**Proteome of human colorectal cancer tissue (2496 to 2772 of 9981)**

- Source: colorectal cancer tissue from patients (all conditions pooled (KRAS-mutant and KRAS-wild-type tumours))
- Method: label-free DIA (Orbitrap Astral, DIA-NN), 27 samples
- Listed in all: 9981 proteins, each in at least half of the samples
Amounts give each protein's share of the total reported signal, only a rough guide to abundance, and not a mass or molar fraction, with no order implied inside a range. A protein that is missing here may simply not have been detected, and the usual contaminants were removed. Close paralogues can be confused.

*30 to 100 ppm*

| gene name | name |
| --- | --- |
| ABCC1 | Multidrug resistance-associated protein 1 |
| ABCD3 | ATP-binding cassette sub-family D member 3 |
| ABHD12 | Lysophosphatidylserine lipase ABHD12 |
| ACOT11 | Acyl-coenzyme A thioesterase 11 |
| ACSF2 | Medium-chain acyl-CoA ligase ACSF2, mitochondrial |
| ACSL1 | Long-chain-fatty-acid--CoA ligase 1 |
| ACSL4 | Long-chain-fatty-acid--CoA ligase 4 |
| ADPGK | ADP-dependent glucokinase |
| ADPRS | ADP-ribosylhydrolase ARH3 |
| AFDN | Afadin |
| AKAP12 | A-kinase anchor protein 12 |
| APOBR | Apolipoprotein B receptor |
| APOO | MICOS complex subunit MIC26 |
| APOOL | MICOS complex subunit MIC27 |
| ARHGAP17 | Rho GTPase-activating protein 17 |
| ARSL | Arylsulfatase L |
| ATG7 | Ubiquitin-like modifier-activating enzyme ATG7 |
| ATP13A1 | Endoplasmic reticulum transmembrane helix translocase |
| B4GALT5 | Beta-1,4-galactosyltransferase 5 |
| BAZ1B | Tyrosine-protein kinase BAZ1B |
| BCL2L15 | Bcl-2-like protein 15 |
| BMI1 | Polycomb complex protein BMI-1 |
| BRCC3 | Lys-63-specific deubiquitinase BRCC36 |
| BZW2 | eIF5-mimic protein 1 |
| C5 | Complement C5 |
| CA12 | Carbonic anhydrase 12 |
| CALML4 | Calmodulin-like protein 4 |
| CBL | E3 ubiquitin-protein ligase CBL |
| CBR3 | Carbonyl reductase [NADPH] 3 |
| CBR4 | 3-oxoacyl-[acyl-carrier-protein] reductase |
| CCDC124 | Coiled-coil domain-containing protein 124 |
| CCS | Copper chaperone for superoxide dismutase |
| CDK2 | Cyclin-dependent kinase 2 |
| CHCHD4 | Mitochondrial intermembrane space import and assembly protein 40 |
| CHDH | Choline dehydrogenase, mitochondrial |
| CHMP5 | Charged multivesicular body protein 5 |
| CHORDC1 | Cysteine and histidine-rich domain-containing protein 1 |
| CIAO1 | Probable cytosolic iron-sulfur protein assembly protein CIAO1 |
| CIC | Protein capicua homolog |
| CLIC2 | Chloride intracellular channel protein 2 |
| CLIP1 | CAP-Gly domain containing linker protein 1 |
| COQ8A | Atypical kinase COQ8A, mitochondrial |
| CPPED1 | Serine/threonine-protein phosphatase CPPED1 |
| CPSF7 | Cleavage and polyadenylation specificity factor subunit 7 |
| CRAT | Carnitine O-acetyltransferase |
| CRYBG1 | Beta/gamma crystallin domain-containing protein 1 |
| CSNK1A1 | Casein kinase I isoform alpha |
| CTBP1 | C-terminal binding protein 1 |
| CTNNA2 | Catenin alpha-2 |
| CYBRD1 | Plasma membrane ascorbate-dependent reductase CYBRD1 |
| CYP2W1 | Cytochrome P450 2W1 |
| CYP51A1 | Lanosterol 14-alpha demethylase |
| DBN1 | Drebrin |
| DBT | Lipoamide acyltransferase component of branched-chain alpha-keto acid dehydrogenase complex, mitochondrial |
| DDX18 | ATP-dependent RNA helicase DDX18 |
| DDX23 | Probable ATP-dependent RNA helicase DDX23 |
| DDX42 | ATP-dependent RNA helicase DDX42 |
| DDX55 | ATP-dependent RNA helicase DDX55 |
| DFFA | DNA fragmentation factor subunit alpha |
| DHRS1 | Dehydrogenase/reductase SDR family member 1 |
| DHRS11 | Dehydrogenase/reductase SDR family member 11 |
| DHX16 | Pre-mRNA-splicing factor ATP-dependent RNA helicase DHX16 |
| DNAJC19 | Mitochondrial import inner membrane translocase subunit TIM14 |
| DNASE2 | Deoxyribonuclease-2-alpha |
| DNM1 | Dynamin-1 |
| DRG1 | Developmentally-regulated GTP-binding protein 1 |
| DTX2 | Probable E3 ubiquitin-protein ligase DTX2 |
| DTX3L | E3 ubiquitin-protein ligase DTX3L |
| DYNLT1 | Dynein light chain Tctex-type 1 |
| EBNA1BP2 | Probable rRNA-processing protein EBP2 |
| EDC4 | Enhancer of mRNA-decapping protein 4 |
| EFEMP2 | EGF-containing fibulin-like extracellular matrix protein 2 |
| EHHADH | Peroxisomal bifunctional enzyme |
| EIF1 | Eukaryotic translation initiation factor 1 |
| EPB41L1 | Erythrocyte membrane protein band 4.1 like 1 |
| EPS8L3 | Epidermal growth factor receptor kinase substrate 8-like protein 3 |
| ERI3 | ERI1 exoribonuclease 3 |
| ERLEC1 | Endoplasmic reticulum lectin 1 |
| ESRP1 | Epithelial splicing regulatory protein 1 |
| EXOC5 | Exocyst complex component 5 |
| FABP2 | Fatty acid-binding protein, intestinal |
| FADD | FAS-associated death domain protein |
| FAM107B | Protein FAM107B |
| FAM114A2 | Protein FAM114A2 |
| FAM136A | Protein FAM136A |
| FLAD1 | FAD synthase |
| FN3K | Fructosamine-3-kinase |
| FN3KRP | Ketosamine-3-kinase |
| FOXK1 | Forkhead box protein K1 |
| FUNDC2 | FUN14 domain-containing protein 2 |
| G3BP2 | Ras GTPase-activating protein-binding protein 2 |
| GALK2 | N-acetylgalactosamine kinase |
| GGT5 | Glutathione hydrolase 5 proenzyme |
| GIGYF2 | GRB10-interacting GYF protein 2 |
| GIPC1 | PDZ domain-containing protein GIPC1 |
| GIT2 | ARF GTPase-activating protein GIT2 |
| GLUL | Glutamine synthetase |
| GMPR2 | GMP reductase 2 |
| GOLGA3 | Golgin subfamily A member 3 |
| GOLPH3 | Golgi phosphoprotein 3 |
| GRSF1 | G-rich sequence factor 1 |
| GRWD1 | Glutamate-rich WD repeat-containing protein 1 |
| GSTA1 | Glutathione S-transferase A1 |
| GTF2F2 | General transcription factor IIF subunit 2 |
| HDGFL2 | Hepatoma-derived growth factor-related protein 2 |
| HMGCS1 | Hydroxymethylglutaryl-CoA synthase, cytoplasmic |
| HMGN1 | Non-histone chromosomal protein HMG-14 |
| HSBP1 | Heat shock factor-binding protein 1 |
| HTATSF1 | 17S U2 SnRNP complex component HTATSF1 |
| HTRA2 | Serine protease HTRA2, mitochondrial |
| IFI35 | Interferon-induced 35 kDa protein |
| IFT140 | Intraflagellar transport protein 140 homolog |
| IGHV2-70D | Immunoglobulin heavy variable 2-70D |
| IGKV1-17 | Immunoglobulin kappa variable 1-17 |
| IGLV3-9 | Immunoglobulin lambda variable 3-9 |
| IGLV8-61 | Immunoglobulin lambda variable 8-61 |
| INPP1 | Inositol polyphosphate 1-phosphatase |
| ITGA3 | Integrin alpha-3 |
| ITGA5 | Integrin alpha-5 |
| JPT1 | Jupiter microtubule associated homolog 1 |
| KANK2 | KN motif and ankyrin repeat domain-containing protein 2 |
| KIAA1217 | Sickle tail protein homolog |
| KPNA1 | Importin subunit alpha-5 |
| LAMB3 | Laminin subunit beta-3 |
| LARP1 | La-related protein 1 |
| LCP2 | Lymphocyte cytosolic protein 2 |
| LHPP | Phospholysine phosphohistidine inorganic pyrophosphate phosphatase |
| LLGL2 | LLGL scribble cell polarity complex component 2 |
| LPCAT2 | Lysophosphatidylcholine acyltransferase 2 |
| LRRC57 | Leucine-rich repeat-containing protein 57 |
| LSM12 | Protein LSM12 |
| MAN2B1 | Lysosomal alpha-mannosidase |
| MAP2K1 | Dual specificity mitogen-activated protein kinase kinase 1 |
| MAP7 | Ensconsin |
| MGLL | Monoglyceride lipase |
| MKKS | Alternative protein MKKS |
| MPDU1 | Mannose-P-dolichol utilization defect 1 protein |
| MPI | Mannose-6-phosphate isomerase |
| MRPL13 | Large ribosomal subunit protein uL13m |
| MRPL15 | Large ribosomal subunit protein uL15m |
| MRPL24 | Large ribosomal subunit protein uL24m |
| MRPL41 | Large ribosomal subunit protein mL41 |
| MRPL47 | Large ribosomal subunit protein uL29m |
| MRPL57 | Large ribosomal subunit protein mL63 |
| MRPL9 | Large ribosomal subunit protein bL9m |
| MRPS22 | Small ribosomal subunit protein mS22 |
| MTA2 | Metastasis-associated protein MTA2 |
| MTFMT | Methionyl-tRNA formyltransferase, mitochondrial |
| MTREX | Exosome RNA helicase MTR4 |
| MUC1 | Mucin-1 |
| MUC5B | Mucin-5B |
| MYBBP1A | Myb-binding protein 1A |
| MYH10 | Myosin-10 |
| NAA50 | N-alpha-acetyltransferase 50 |
| NAE1 | NEDD8-activating enzyme E1 regulatory subunit |
| NCK1 | SH2/SH3 adapter protein NCK1 |
| NCSTN | Nicastrin |
| NEK7 | Serine/threonine-protein kinase Nek7 |
| NENF | Neudesin |
| NFIX | Nuclear factor 1 |
| NHSL1 | NHS-like protein 1 |
| NME3 | Nucleoside diphosphate kinase 3 |
| NOP2 | 28S rRNA (cytosine(4447)-C(5))-methyltransferase |
| NPLOC4 | NPL4 homolog, ubiquitin recognition factor |
| NRBP1 | Nuclear receptor-binding protein |
| NSDHL | Sterol-4-alpha-carboxylate 3-dehydrogenase, decarboxylating |
| NSUN2 | RNA cytosine C(5)-methyltransferase NSUN2 |
| NT5DC1 | 5'-nucleotidase domain-containing protein 1 |
| NUDT19 | Acyl-coenzyme A diphosphatase NUDT19 |
| NUP133 | Nuclear pore complex protein Nup133 |
| NUP155 | Nuclear pore complex protein Nup155 |
| NUP214 | Nuclear pore complex protein Nup214 |
| NUP50 | Nuclear pore complex protein Nup50 |
| NUP62 | Nuclear pore glycoprotein p62 |
| OGA | Protein O-GlcNAcase |
| P3H1 | Prolyl 3-hydroxylase 1 |
| PAK1IP1 | p21-activated protein kinase-interacting protein 1 |
| PDE12 | 2',5'-phosphodiesterase 12 |
| PEF1 | Peflin |
| PFAS | Phosphoribosylformylglycinamidine synthase |
| PFKFB2 | 6-phosphofructo-2-kinase/fructose-2,6-bisphosphatase 2 |
| PGLYRP2 | N-acetylmuramoyl-L-alanine amidase |
| PHGDH | D-3-phosphoglycerate dehydrogenase |
| PHYKPL | 5-phosphohydroxy-L-lysine phospho-lyase |
| PITHD1 | PITH domain-containing protein 1 |
| PLA2G2A | Phospholipase A2, membrane associated |
| PLCH1 | 1-phosphatidylinositol 4,5-bisphosphate phosphodiesterase eta-1 |
| PLEKHA6 | Pleckstrin homology domain containing A6 |
| PLIN2 | Perilipin-2 |
| PODXL | Podocalyxin |
| POLR2C | DNA-directed RNA polymerase II subunit RPB3 |
| POLR2H | DNA-directed RNA polymerases I, II, and III subunit RPABC3 |
| PPIG | Peptidyl-prolyl cis-trans isomerase G |
| PPME1 | Protein phosphatase methylesterase 1 |
| PPP1R2 | Protein phosphatase inhibitor 2 |
| PQBP1 | Polyglutamine-binding protein 1 |
| PRAF2 | PRA1 family protein 2 |
| PRKAA1 | 5'-AMP-activated protein kinase catalytic subunit alpha-1 |
| PRKAR2B | cAMP-dependent protein kinase type II-beta regulatory subunit |
| PRKCE | Protein kinase C epsilon type |
| PRPF4 | U4/U6 small nuclear ribonucleoprotein Prp4 |
| PRRC2C | Protein PRRC2C |
| PSAT1 | Phosphoserine aminotransferase |
| PSMG1 | Proteasome assembly chaperone 1 |
| PTER | N-acetyltaurine hydrolase |
| PTPN1 | Tyrosine-protein phosphatase non-receptor type 1 |
| PURB | Transcriptional regulator protein Pur-beta |
| PYGM | Glycogen phosphorylase, muscle form |
| RAB32 | Ras-related protein Rab-32 |
| RAB8B | Ras-related protein Rab-8B |
| RABAC1 | Prenylated Rab acceptor protein 1 |
| RAD50 | DNA repair protein RAD50 |
| RAP1GDS1 | Rap1 GTPase-GDP dissociation stimulator 1 |
| RBM22 | Pre-mRNA-splicing factor RBM22 |
| RCN2 | Reticulocalbin-2 |
| RDH13 | Retinol dehydrogenase 13 |
| RHOT2 | Mitochondrial Rho GTPase 2 |
| RMDN1 | Regulator of microtubule dynamics protein 1 |
| RMDN3 | Regulator of microtubule dynamics protein 3 |
| RNF113A | E3 ubiquitin-protein ligase RNF113A |
| RTF1 | RNA polymerase-associated protein RTF1 homolog |
| SAFB2 | Scaffold attachment factor B2 |
| SCRIB | Protein scribble homolog |
| SCRN1 | Secernin-1 |
| SDF4 | 45 kDa calcium-binding protein |
| SEPHS2 | Selenide, water dikinase 2 |
| SF3B5 | Splicing factor 3B subunit 5 |
| SHC1 | SHC-transforming protein 1 |
| SLC35A4 | SLC35A4 upstream open reading frame protein |
| SMARCA5 | SWI/SNF-related matrix-associated actin-dependent regulator of chromatin subfamily A member 5 |
| SMARCC2 | SWI/SNF complex subunit SMARCC2 |
| SNX18 | Sorting nexin-18 |
| SNX27 | Sorting nexin-27 |
| SPINK1 | Serine protease inhibitor Kazal-type 1 |
| SPPL2A | Signal peptide peptidase-like 2A |
| SQSTM1 | Sequestosome-1 |
| SRCAP | Helicase SRCAP |
| SRSF10 | Serine/arginine-rich splicing factor 10 |
| ST6GALNAC1 | Alpha-N-acetylgalactosaminide alpha-2,6-sialyltransferase 1 |
| STK39 | STE20/SPS1-related proline-alanine-rich protein kinase |
| STRN | Striatin |
| SUN2 | SUN domain-containing protein 2 |
| SUPT5H | Transcription elongation factor SPT5 |
| SYNM | Synemin |
| TAX1BP1 | Tax1-binding protein 1 |
| THEM6 | Protein THEM6 |
| TIGAR | Fructose-2,6-bisphosphatase TIGAR |
| TJP1 | Tight junction protein 1 |
| TMBIM6 | Bax inhibitor 1 |
| TMEM87A | Transmembrane protein 87A |
| TMX2 | Thioredoxin-related transmembrane protein 2 |
| TMX3 | Protein disulfide-isomerase TMX3 |
| TMX4 | Thioredoxin-related transmembrane protein 4 |
| TNXB | Tenascin XB |
| TOLLIP | Toll-interacting protein |
| TOMM7 | Mitochondrial import receptor subunit TOM7 homolog |
| TPPP3 | Tubulin polymerization-promoting protein family member 3 |
| TRAPPC9 | Trafficking protein particle complex subunit 9 |
| TRIP6 | Thyroid receptor-interacting protein 6 |
| TRNT1 | CCA tRNA nucleotidyltransferase 1, mitochondrial |
| TSC22D1 | TSC22 domain family protein 1 |
| TSPAN13 | Tetraspanin-13 |
| TUBGCP6 | Gamma-tubulin complex component 6 |
| UBA7 | Ubiquitin-like modifier-activating enzyme 7 |
| UNG | Uracil-DNA glycosylase |
| UQCC2 | Ubiquinol-cytochrome c reductase complex assembly factor 2 |
| USP10 | Ubiquitin carboxyl-terminal hydrolase 10 |
| VAC14 | Protein VAC14 homolog |
| VAMP5 | Vesicle-associated membrane protein 5 |
| VILL | Villin-like protein |
| VIRMA | Protein virilizer homolog |
| VKORC1 | Vitamin K epoxide reductase complex subunit 1 |
| VPS36 | Vacuolar protein-sorting-associated protein 36 |
| XRN2 | 5'-3' exoribonuclease 2 |
| YIPF3 | Protein YIPF3 |
| ZC3H15 | Zinc finger CCCH domain-containing protein 15 |
| ZDHHC20 | Palmitoyltransferase ZDHHC20 |